# PC O-41:11

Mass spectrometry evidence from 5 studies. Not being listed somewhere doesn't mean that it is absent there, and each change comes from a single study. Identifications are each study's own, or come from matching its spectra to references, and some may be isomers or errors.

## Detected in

  blood plasma (Homo sapiens) [1 study]
  blood (Homo sapiens) [1 study]
  lung (Mus musculus) [1 study]
  mPDAC1 cells (Mus musculus) [1 study]
  pancreatic cancer cells (Mus musculus) [1 study]
  liver (Mus musculus) [1 study]
  brain (Mus musculus) [1 study]

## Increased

  lipid-depleted vs lipid-replete serum, in RPMI [KrasG12D; Trp53-null mouse pancreatic ductal adenocarcinoma cells (mPDAC1) cultured in RPMI-1640]: 3× (n=3)